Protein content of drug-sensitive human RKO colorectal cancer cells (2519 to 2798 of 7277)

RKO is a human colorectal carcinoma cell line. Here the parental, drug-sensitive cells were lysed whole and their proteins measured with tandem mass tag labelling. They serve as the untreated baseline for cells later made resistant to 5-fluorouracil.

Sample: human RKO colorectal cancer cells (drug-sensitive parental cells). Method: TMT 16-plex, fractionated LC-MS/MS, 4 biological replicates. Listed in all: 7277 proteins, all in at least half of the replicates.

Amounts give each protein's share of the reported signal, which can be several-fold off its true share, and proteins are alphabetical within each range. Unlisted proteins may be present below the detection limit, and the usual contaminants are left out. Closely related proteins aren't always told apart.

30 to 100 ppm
ABHD11, sn-1-specific diacylglycerol lipase ABHD11
ACAD11, Acyl-CoA dehydrogenase family member 11
ADAM10, Disintegrin and metalloproteinase domain-containing protein 10
ADI1, Acireductone dioxygenase
AGFG1, Arf-GAP domain and FG repeat-containing protein 1
AKT1, RAC-alpha serine/threonine-protein kinase
ALDH6A1, Methylmalonate-semialdehyde/malonate-semialdehyde dehydrogenase [acylating], mitochondrial
ANTXR2, Anthrax toxin receptor 2
AP1M1, AP-1 complex subunit mu-1
AP2A2, AP-2 complex subunit alpha-2
APLP2, Amyloid beta precursor like protein 2
APP, Amyloid-beta precursor protein
APPL1, DCC-interacting protein 13-alpha
ARF4, ADP-ribosylation factor 4
ARHGAP21, Rho GTPase-activating protein 21
ARID2, AT-rich interactive domain-containing protein 2
ARIH2, E3 ubiquitin-protein ligase ARIH2
ARL1, ADP-ribosylation factor-like protein 1
ARMC6, Armadillo repeat-containing protein 6
ARMCX3, Armadillo repeat-containing X-linked protein 3
ATP6V1H, V-type proton ATPase subunit H
BIN1, Myc box-dependent-interacting protein 1
BLVRB, Flavin reductase (NADPH)
BRAT1, Integrator complex assembly factor BRAT1
CCDC25, Coiled-coil domain-containing protein 25
CCDC88A, Girdin
CCDC93, Coiled-coil domain-containing protein 93
CD2BP2, CD2 antigen cytoplasmic tail-binding protein 2
CD59, CD59 glycoprotein
CDK5RAP1, Mitochondrial tRNA methylthiotransferase CDK5RAP1
CEBPB, CCAAT/enhancer-binding protein beta
CEP131, Centrosomal protein of 131 kDa
CEP250, Centrosome-associated protein CEP250
CERT1, Ceramide transfer protein
CFAP20, Cilia- and flagella-associated protein 20
CHAMP1, Chromosome alignment-maintaining phosphoprotein 1
CHTF18, Chromosome transmission fidelity protein 18 homolog
CIP2A, Protein CIP2A
CLIP2, CAP-Gly domain-containing linker protein 2
CLTA, Clathrin light chain A
CLTB, Clathrin light chain B
CMTR2, Cap-specific mRNA (nucleoside-2'-O-)-methyltransferase 2
CNOT10, CCR4-NOT transcription complex subunit 10
CNPY3, Protein canopy homolog 3
COA7, Cytochrome c oxidase assembly factor 7
COPE, Coatomer subunit epsilon
COPG2, Coatomer subunit gamma-2
COX6B1, Cytochrome c oxidase subunit 6B1
CPT1A, Carnitine O-palmitoyltransferase 1, liver isoform
CROCC, Rootletin
CSTF2T, Cleavage stimulation factor subunit 2 tau variant
CTBP1, C-terminal-binding protein 1
CUL4B, Cullin-4B
CWF19L1, CWF19-like protein 1
CYB5B, Cytochrome b5 type B
DAPK3, Death-associated protein kinase 3
DCTN3, Dynactin subunit 3
DCUN1D1, DCN1-like protein 1
DDX49, Probable ATP-dependent RNA helicase DDX49
DHRS7B, Dehydrogenase/reductase SDR family member 7B
DNASE2, Deoxyribonuclease-2-alpha
DRG2, Developmentally-regulated GTP-binding protein 2
DSG2, Desmoglein-2
DYNLT1, Dynein light chain Tctex-type 1
EED, Polycomb protein EED
EHBP1, EH domain-binding protein 1
EHBP1L1, EH domain-binding protein 1-like protein 1
EIF2B4, Translation initiation factor eIF2B subunit delta
EIF4A2, Eukaryotic initiation factor 4A-II
ELL, RNA polymerase II elongation factor ELL
ELP3, Elongator complex protein 3
EPHX1, Epoxide hydrolase 1
ERAP2, Endoplasmic reticulum aminopeptidase 2
ETHE1, Persulfide dioxygenase ETHE1, mitochondrial
FOXRED1, FAD-dependent oxidoreductase domain-containing protein 1
FRG1, Protein FRG1
FRMD4A, FERM domain-containing protein 4A
GABARAP, Gamma-aminobutyric acid receptor-associated protein
GADD45GIP1, Large ribosomal subunit protein mL64
GALK2, N-acetylgalactosamine kinase
GEMIN4, Gem-associated protein 4
GFM2, Ribosome-releasing factor 2, mitochondrial
GHITM, Growth hormone-inducible transmembrane protein
GIT2, ARF GTPase-activating protein GIT2
GLE1, mRNA export factor GLE1
GMPR2, GMP reductase 2
GNA11, Guanine nucleotide-binding protein subunit alpha-11
GNAI2, Guanine nucleotide-binding protein G(i) subunit alpha-2
GNB1, Guanine nucleotide-binding protein G(I)/G(S)/G(T) subunit beta-1
GNE, Bifunctional UDP-N-acetylglucosamine 2-epimerase/N-acetylmannosamine kinase
GNG12, Guanine nucleotide-binding protein G(I)/G(S)/G(O) subunit gamma-12
GNG5, Guanine nucleotide-binding protein G(I)/G(S)/G(O) subunit gamma-5
GOLGA1, Golgin subfamily A member 1
GPATCH8, G patch domain-containing protein 8
GPN1, GPN-loop GTPase 1
GPR107, Protein GPR107
GPX8, Probable glutathione peroxidase 8
GSTT2B, Glutathione S-transferase theta-2B
GTF2H1, General transcription factor IIH subunit 1
GTF3C2, General transcription factor 3C polypeptide 2
GUK1, Guanylate kinase
H3C1, Histone H3.1
HIBADH, 3-hydroxyisobutyrate dehydrogenase, mitochondrial
HNRNPLL, Heterogeneous nuclear ribonucleoprotein L-like
HTATIP2, Protein HTATIP2
IMP3, U3 small nucleolar ribonucleoprotein protein IMP3
INF2, Inverted formin-2
INTS11, Integrator complex subunit 11
ITGA2, Integrin alpha-2
KATNA1, Katanin p60 ATPase-containing subunit A1
KDM2A, Lysine-specific demethylase 2A
KIF3A, Kinesin-like protein KIF3A
KPNA1, Importin subunit alpha-5
LNPK, Endoplasmic reticulum junction formation protein lunapark
LSM14B, Protein LSM14 homolog B
MAP4K5, Mitogen-activated protein kinase kinase kinase kinase 5
MAST4, Microtubule-associated serine/threonine-protein kinase 4
MAVS, Mitochondrial antiviral-signaling protein
MICAL3, [F-actin]-monooxygenase MICAL3
MINK1, Misshapen-like kinase 1
MKLN1, Muskelin
MLKL, Mixed lineage kinase domain-like protein
MOB1A, MOB kinase activator 1A
MOB4, MOB-like protein phocein
MPG, DNA-3-methyladenine glycosylase
MRPL2, Large ribosomal subunit protein uL2m
MRPL32, Large ribosomal subunit protein bL32m
MRPS7, Small ribosomal subunit protein uS7m
MRS2, Magnesium transporter MRS2 homolog, mitochondrial
MSI1, RNA-binding protein Musashi homolog 1
MT1E, Metallothionein-1E
MTCL1, Microtubule cross-linking factor 1
MTHFS, 5-formyltetrahydrofolate cyclo-ligase
MTIF2, Translation initiation factor IF-2, mitochondrial
MTOR, Serine/threonine-protein kinase mTOR
MTPN, Myotrophin
MVD, Diphosphomevalonate decarboxylase
MYH16, Putative uncharacterized protein MYH16
NACC1, Nucleus accumbens-associated protein 1
NBN, Nibrin
NDUFA12, NADH dehydrogenase [ubiquinone] 1 alpha subcomplex subunit 12
NDUFAF1, Complex I intermediate-associated protein 30, mitochondrial
NDUFB3, NADH dehydrogenase [ubiquinone] 1 beta subcomplex subunit 3
NECAP2, Adaptin ear-binding coat-associated protein 2
NES, Nestin
NGDN, Neuroguidin
NIP7, 60S ribosome subunit biogenesis protein NIP7 homolog
NIPSNAP3A, Protein NipSnap homolog 3A
NIT1, Deaminated glutathione amidase
NOP10, H/ACA ribonucleoprotein complex subunit 3
NPM3, Nucleoplasmin-3
NUDT1, Oxidized purine nucleoside triphosphate hydrolase
NUDT4, Diphosphoinositol polyphosphate phosphohydrolase 2
NUP37, Nucleoporin Nup37
NVL, Nuclear valosin-containing protein-like
OCRL, Inositol polyphosphate 5-phosphatase OCRL
OS9, Protein OS-9
OXR1, Oxidation resistance protein 1
OXSR1, Serine/threonine-protein kinase OSR1
P4HA2, Prolyl 4-hydroxylase subunit alpha-2
PAIP1, Polyadenylate-binding protein-interacting protein 1
PAK1, Serine/threonine-protein kinase PAK 1
PALLD, Palladin
PAWR, PRKC apoptosis WT1 regulator protein
PCYT2, Ethanolamine-phosphate cytidylyltransferase
PDLIM2, PDZ and LIM domain protein 2
PDXDC1, Pyridoxal-dependent decarboxylase domain-containing protein 1
PEA15, Astrocytic phosphoprotein PEA-15
PEF1, Peflin
PELO, Protein pelota homolog
PEX19, Peroxisomal biogenesis factor 19
PFDN4, Prefoldin subunit 4
PFKL, ATP-dependent 6-phosphofructokinase, liver type
PGLS, 6-phosphogluconolactonase
PHC2, Polyhomeotic-like protein 2
PHF14, PHD finger protein 14
PIGT, GPI-anchor transamidase component PIGT
PM20D2, Xaa-Arg dipeptidase
PNPO, Pyridoxine-5'-phosphate oxidase
POLR2H, DNA-directed RNA polymerases I, II, and III subunit RPABC3
PPHLN1, Periphilin-1
PPM1A, Protein phosphatase 1A
PPP6R1, Serine/threonine-protein phosphatase 6 regulatory subunit 1
PPT1, Palmitoyl-protein thioesterase 1
PRIM1, DNA primase small subunit
PRKCI, Protein kinase C iota type
PRKRA, Interferon-inducible double-stranded RNA-dependent protein kinase activator A
PRKRIP1, PRKR-interacting protein 1
PSAP, Prosaposin
PSME3IP1, PSME3-interacting protein
PSMG2, Proteasome assembly chaperone 2
PTK7, Inactive tyrosine-protein kinase 7
QTRT2, Queuine tRNA-ribosyltransferase accessory subunit 2
RABL3, Rab-like protein 3
RAF1, RAF proto-oncogene serine/threonine-protein kinase
RBBP5, Retinoblastoma-binding protein 5
RCC1L, RCC1-like G exchanging factor-like protein
RDH14, Retinol dehydrogenase 14
RELCH, RAB11-binding protein RELCH
RHOT2, Mitochondrial Rho GTPase 2
RIOX1, Ribosomal oxygenase 1
RNF113A, E3 ubiquitin-protein ligase RNF113A
RNF2, E3 ubiquitin-protein ligase RING2
RP2, Protein XRP2
RPF1, Ribosome production factor 1
RPP38, Ribonuclease P protein subunit p38
RPS19BP1, Active regulator of SIRT1
RPS6KA1, Ribosomal protein S6 kinase alpha-1
RRAS2, Ras-related protein R-Ras2
RRP8, Ribosomal RNA-processing protein 8
RSRC1, Serine/Arginine-related protein 53
RTN4IP1, NAD(P)H oxidoreductase RTN4IP1, mitochondrial
SCAMP2, Secretory carrier-associated membrane protein 2
SCLY, Selenocysteine lyase
SDSL, Serine dehydratase-like
SEPTIN8, Septin-8
SETD3, Actin-histidine N-methyltransferase
SETD7, Histone-lysine N-methyltransferase SETD7
SFSWAP, Splicing factor, suppressor of white-apricot homolog
SLC2A1, Solute carrier family 2, facilitated glucose transporter member 1
SLC35F6, Solute carrier family 35 member F6
SLC7A1, High affinity cationic amino acid transporter 1
SLFN5, Schlafen family member 5
SMARCA2, SWI/SNF-related matrix-associated actin-dependent regulator of chromatin subfamily A member 2
SMARCC1, SWI/SNF complex subunit SMARCC1
SMNDC1, Survival of motor neuron-related-splicing factor 30
SNAP29, Synaptosomal-associated protein 29
SNRPG, Small nuclear ribonucleoprotein G
SPTLC2, Serine palmitoyltransferase 2
SQSTM1, Sequestosome-1
SRA1, Steroid receptor RNA activator 1
SRGAP2, SLIT-ROBO Rho GTPase-activating protein 2
STAG1, Cohesin subunit SA-1
STRN, Striatin
STRN3, Striatin-3
STX4, Syntaxin-4
STX7, Syntaxin-7
SUGP1, SURP and G-patch domain-containing protein 1
SYNE2, Nesprin-2
SYNJ2BP, Synaptojanin-2-binding protein
TACC1, Transforming acidic coiled-coil-containing protein 1
TACO1, Translational activator of cytochrome c oxidase 1
TAF6, Transcription initiation factor TFIID subunit 6
TAF9, Transcription initiation factor TFIID subunit 9
TAPBP, Tapasin
TBK1, Serine/threonine-protein kinase TBK1
TDRD7, Tudor domain-containing protein 7
THUMPD3, tRNA (guanine(6)-N(2))-methyltransferase THUMP3
TIMP1, Metalloproteinase inhibitor 1
TLE3, Transducin-like enhancer protein 3
TMCO1, Calcium load-activated calcium channel
TMED4, Transmembrane emp24 domain-containing protein 4
TMEM11, Transmembrane protein 11, mitochondrial
TOMM22, Mitochondrial import receptor subunit TOM22 homolog
TRIP13, Pachytene checkpoint protein 2 homolog
TRIP4, Activating signal cointegrator 1
TRMT11, tRNA (guanine(10)-N(2))-methyltransferase TRMT11
TRMT5, tRNA (guanine(37)-N(1))-methyltransferase
TRMT61A, tRNA (adenine(58)-N(1))-methyltransferase catalytic subunit TRMT61A
TST, Thiosulfate sulfurtransferase
TSTD1, Thiosulfate:glutathione sulfurtransferase
TTF2, Transcription termination factor 2
TXNDC17, Thioredoxin domain-containing protein 17
UBE2E1, Ubiquitin-conjugating enzyme E2 E1
UBE4B, Ubiquitin conjugation factor E4 B
UBLCP1, Ubiquitin-like domain-containing CTD phosphatase 1
USP3, Ubiquitin carboxyl-terminal hydrolase 3
USP48, Ubiquitin carboxyl-terminal hydrolase 48
VAV2, Guanine nucleotide exchange factor VAV2
VMP1, Vacuole membrane protein 1
WAC, WW domain-containing adapter protein with coiled-coil
WDR18, WD repeat-containing protein 18
WDR6, tRNA (34-2'-O)-methyltransferase regulator WDR6
WRNIP1, ATPase WRNIP1
WTAP, Pre-mRNA-splicing regulator WTAP
XRN1, 5'-3' exoribonuclease 1
ZC2HC1A, Zinc finger C2HC domain-containing protein 1A
ZFAND1, AN1-type zinc finger protein 1
ZFYVE19, Abscission/NoCut checkpoint regulator
ZPR1, Zinc finger protein ZPR1